Proteins biotinylated by miniTurboID-tagged DPP9 in human HEK293 DPP9-knockout cells under basal conditions

Dipeptidyl peptidase 9 (DPP9) is a cytosolic serine protease that removes N-terminal dipeptides ending in proline, and it is increasingly thought to also act as a scaffold. HEK293 cells lacking endogenous DPP9 were given a doxycycline-inducible DPP9 fused to the promiscuous biotin ligase miniTurboID, expressed at near-physiological levels. After a short induction, biotin was added so that the ligase would tag proteins within about 10–15 nm of DPP9. Biotinylated proteins were then captured on streptavidin and compared with pull-downs from knockout cells carrying no bait.

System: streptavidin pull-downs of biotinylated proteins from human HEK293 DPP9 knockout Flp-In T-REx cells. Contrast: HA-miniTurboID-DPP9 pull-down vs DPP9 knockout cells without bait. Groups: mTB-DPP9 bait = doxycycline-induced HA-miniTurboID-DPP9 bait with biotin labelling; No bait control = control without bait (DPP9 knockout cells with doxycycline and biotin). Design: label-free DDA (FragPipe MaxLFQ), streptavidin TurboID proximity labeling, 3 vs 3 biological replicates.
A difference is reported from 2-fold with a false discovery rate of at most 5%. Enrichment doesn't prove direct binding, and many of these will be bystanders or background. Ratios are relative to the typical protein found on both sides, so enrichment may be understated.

Of 2269 proteins compared, 101 were enriched.

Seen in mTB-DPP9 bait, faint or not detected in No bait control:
{"gene": "DPP9", "name": "Dipeptidyl peptidase 9", "replicates detected": "3/3"}
{"gene": "SYAP1", "name": "Synapse-associated protein 1", "replicates detected": "3/3"}
{"gene": "PDLIM1", "name": "PDZ and LIM domain protein 1", "replicates detected": "3/3"}
{"gene": "AGFG1", "name": "Arf-GAP domain and FG repeat-containing protein 1", "replicates detected": "3/3"}
{"gene": "PAK2", "name": "Serine/threonine-protein kinase PAK 2", "replicates detected": "3/3"}
{"gene": "ZYX", "name": "Zyxin", "replicates detected": "3/3"}
{"gene": "CORO7", "name": "Coronin-7", "replicates detected": "3/3"}
{"gene": "WIPI2", "name": "WD repeat domain phosphoinositide-interacting protein 2", "replicates detected": "3/3"}
{"gene": "SYTL4", "name": "Synaptotagmin-like protein 4", "replicates detected": "3/3"}
{"gene": "SNX7", "name": "Sorting nexin-7", "replicates detected": "3/3"}
{"gene": "C1orf198", "name": "Uncharacterized protein C1orf198", "replicates detected": "3/3"}
{"gene": "DPYSL2", "name": "Dihydropyrimidinase-related protein 2", "replicates detected": "3/3"}
{"gene": "IGBP1", "name": "Immunoglobulin-binding protein 1", "replicates detected": "3/3"}
{"gene": "ABRAXAS2", "name": "BRISC complex subunit Abraxas 2", "replicates detected": "3/3"}
{"gene": "UNC45A", "name": "Protein unc-45 homolog A", "replicates detected": "3/3"}
{"gene": "CYLD", "name": "Ubiquitin carboxyl-terminal hydrolase CYLD", "replicates detected": "3/3"}
{"gene": "TTF2", "name": "Transcription termination factor 2", "replicates detected": "3/3"}
{"gene": "COMMD10", "name": "COMM domain-containing protein 10", "replicates detected": "3/3"}
{"gene": "SHTN1", "name": "Shootin-1", "replicates detected": "3/3"}
{"gene": "BCAS3", "name": "BCAS3 microtubule associated cell migration factor", "replicates detected": "3/3"}
{"gene": "PHAF1", "name": "Phagosome assembly factor 1", "replicates detected": "3/3"}
{"gene": "DPP8", "name": "Dipeptidyl peptidase 8", "replicates detected": "3/3"}
{"gene": "GLO1", "name": "Lactoylglutathione lyase", "replicates detected": "3/3"}
{"gene": "AAK1", "name": "AP2-associated protein kinase 1", "replicates detected": "3/3"}
{"gene": "STRN4", "name": "Striatin-4", "replicates detected": "3/3"}
{"gene": "CRMP1", "name": "Dihydropyrimidinase-related protein 1", "replicates detected": "3/3"}
{"gene": "TMOD3", "name": "Tropomodulin-3", "replicates detected": "3/3"}
{"gene": "CARD8", "name": "Caspase recruitment domain-containing protein 8", "replicates detected": "3/3"}
{"gene": "ELP4", "name": "Elongator complex protein 4", "replicates detected": "3/3"}
{"gene": "SYNRG", "name": "Synergin gamma", "replicates detected": "3/3"}
{"gene": "NUDCD3", "name": "NudC domain-containing protein 3", "replicates detected": "3/3"}
{"gene": "CEP97", "name": "Centrosomal protein of 97 kDa", "replicates detected": "3/3"}
{"gene": "MTR", "name": "Methionine synthase", "replicates detected": "3/3"}
{"gene": "NUDT5", "name": "ADP-sugar pyrophosphatase", "replicates detected": "3/3"}
{"gene": "ZFYVE16", "name": "Zinc finger FYVE domain-containing protein 16", "replicates detected": "3/3"}
{"gene": "BUB1B", "name": "Mitotic checkpoint serine/threonine-protein kinase BUB1 beta", "replicates detected": "3/3"}
{"gene": "UBAP2", "name": "Ubiquitin-associated protein 2", "replicates detected": "3/3"}
{"gene": "BCAP31", "name": "B-cell receptor-associated protein 31", "replicates detected": "3/3"}
{"gene": "PPP1R2", "name": "Protein phosphatase inhibitor 2", "replicates detected": "3/3"}
{"gene": "STAMBPL1", "name": "AMSH-like protease", "replicates detected": "3/3"}
{"gene": "SYNJ2", "name": "Synaptojanin-2", "replicates detected": "3/3"}
{"gene": "SKA3", "name": "Spindle and kinetochore-associated protein 3", "replicates detected": "3/3"}
{"gene": "RUFY1", "name": "RUN and FYVE domain-containing protein 1", "replicates detected": "3/3"}
{"gene": "TTC9C", "name": "Tetratricopeptide repeat protein 9C", "replicates detected": "3/3"}
{"gene": "SPATA2", "name": "Spermatogenesis-associated protein 2", "replicates detected": "3/3"}
{"gene": "MAP3K7", "name": "Mitogen-activated protein kinase kinase kinase 7", "replicates detected": "3/3"}
{"gene": "ALDH1A2", "name": "Retinal dehydrogenase 2", "replicates detected": "3/3"}
{"gene": "APBB1", "name": "Amyloid beta precursor protein binding family B member 1", "replicates detected": "3/3"}
{"gene": "RRM2", "name": "Ribonucleoside-diphosphate reductase subunit M2", "replicates detected": "3/3"}
{"gene": "TNRC6B", "name": "Trinucleotide repeat-containing gene 6B protein", "replicates detected": "3/3"}
{"gene": "KEAP1", "name": "Kelch-like ECH-associated protein 1", "replicates detected": "3/3"}
{"gene": "LIMD1", "name": "LIM domain-containing protein 1", "replicates detected": "3/3"}
{"gene": "TTK", "name": "Dual specificity protein kinase TTK", "replicates detected": "3/3"}
{"gene": "RAB27A", "name": "Ras-related protein Rab-27A", "replicates detected": "3/3"}
{"gene": "TTC1", "name": "Tetratricopeptide repeat protein 1", "replicates detected": "3/3"}
{"gene": "ACTMAP", "name": "Actin maturation protease", "replicates detected": "3/3"}
{"gene": "TAB1", "name": "TGF-beta-activated kinase 1 and MAP3K7-binding protein 1", "replicates detected": "3/3"}
{"gene": "LSM12", "name": "Protein LSM12", "replicates detected": "3/3"}
{"gene": "TDRP", "name": "Testis development-related protein", "replicates detected": "3/3"}
{"gene": "DMTN", "name": "Dematin", "replicates detected": "3/3"}
{"gene": "DYNC1LI2", "name": "Cytoplasmic dynein 1 light intermediate chain 2", "replicates detected": "3/3"}
{"gene": "PRKAG1", "name": "5'-AMP-activated protein kinase subunit gamma-1", "replicates detected": "3/3"}
{"gene": "RAPGEF6", "name": "Rap guanine nucleotide exchange factor 6", "replicates detected": "3/3"}
{"gene": "DCP1A", "name": "mRNA-decapping enzyme 1A", "replicates detected": "3/3"}
{"gene": "PKN3", "name": "Serine/threonine-protein kinase N3", "replicates detected": "3/3"}
{"gene": "ARHGAP35", "name": "Rho GTPase-activating protein 35", "replicates detected": "3/3"}
{"gene": "MELK", "name": "Maternal embryonic leucine zipper kinase", "replicates detected": "3/3"}
{"gene": "OGA", "name": "Protein O-GlcNAcase", "replicates detected": "3/3"}
{"gene": "ELP6", "name": "Elongator complex protein 6", "replicates detected": "3/3"}
{"gene": "CEP85", "name": "Centrosomal protein of 85 kDa", "replicates detected": "3/3"}
{"gene": "PDCL3", "name": "Phosducin-like protein 3", "replicates detected": "3/3"}
{"gene": "VPS28", "name": "Vacuolar protein sorting-associated protein 28 homolog", "replicates detected": "3/3"}
{"gene": "ERBIN", "name": "Erbin", "replicates detected": "3/3"}
{"gene": "INVS", "name": "Inversin", "replicates detected": "3/3"}
{"gene": "BABAM2", "name": "BRISC and BRCA1-A complex member 2", "replicates detected": "3/3"}
{"gene": "AFTPH", "name": "Aftiphilin", "replicates detected": "3/3"}
{"gene": "PPP1R15B", "name": "Protein phosphatase 1 regulatory subunit 15B", "replicates detected": "3/3"}
{"gene": "CBL", "name": "E3 ubiquitin-protein ligase CBL", "replicates detected": "3/3"}
{"gene": "ZFYVE1", "name": "Zinc finger FYVE domain-containing protein 1", "replicates detected": "3/3"}
{"gene": "FAM124A", "name": "Protein FAM124A", "replicates detected": "3/3"}
{"gene": "ACOT1", "name": "Acyl-coenzyme A thioesterase 1", "replicates detected": "3/3"}
{"gene": "PGAM1", "name": "Phosphoglycerate mutase 1", "replicates detected": "3/3"}
{"gene": "TSTD2", "name": "Thiosulfate sulfurtransferase/rhodanese-like domain-containing protein 2", "replicates detected": "3/3"}
{"gene": "SMG9", "name": "Nonsense-mediated mRNA decay factor SMG9", "replicates detected": "3/3"}
{"gene": "SKA2", "name": "Spindle and kinetochore-associated protein 2", "replicates detected": "3/3"}
{"gene": "GIGYF1", "name": "GRB10-interacting GYF protein 1", "replicates detected": "3/3"}
{"gene": "SNX5", "name": "Sorting nexin-5", "replicates detected": "3/3"}
{"gene": "RC3H1", "name": "Roquin-1", "replicates detected": "3/3"}
{"gene": "SEC24A", "name": "Protein transport protein Sec24A", "replicates detected": "3/3"}
{"gene": "NRBP1", "name": "Nuclear receptor-binding protein", "replicates detected": "3/3"}
{"gene": "KIAA1191", "name": "Putative monooxygenase p33MONOX", "replicates detected": "3/3"}
{"gene": "GRK2", "name": "Beta-adrenergic receptor kinase 1", "replicates detected": "3/3"}
{"gene": "DDHD1", "name": "Phospholipase DDHD1", "replicates detected": "3/3"}
{"gene": "OTUD4", "name": "OTU domain-containing protein 4", "replicates detected": "3/3"}
{"gene": "SCYL2", "name": "SCY1-like protein 2", "replicates detected": "3/3"}
{"gene": "NDUFS6", "name": "NADH dehydrogenase [ubiquinone] iron-sulfur protein 6, mitochondrial", "replicates detected": "3/3"}
{"gene": "SORBS1", "name": "Sorbin and SH3 domain-containing protein 1", "replicates detected": "3/3"}
{"gene": "SH3BP4", "name": "SH3 domain-binding protein 4", "replicates detected": "3/3"}
{"gene": "UNK", "name": "RING finger protein unkempt homolog", "replicates detected": "3/3"}
{"gene": "EIF4G3", "name": "Eukaryotic translation initiation factor 4 gamma 3", "replicates detected": "3/3"}
{"gene": "REEP3", "name": "Receptor expression-enhancing protein 3", "replicates detected": "3/3"}

Besides DPP9 itself, the enriched proteins include actin and focal-adhesion regulators (PDLIM1, zyxin, PAK2, coronin-7), the autophagy factor WIPI2 and the mRNA-decapping enzyme DCP1A, all found only with the bait. Proximity labelling marks neighbours of the bait as well as direct binders, so enrichment alone does not prove a physical interaction.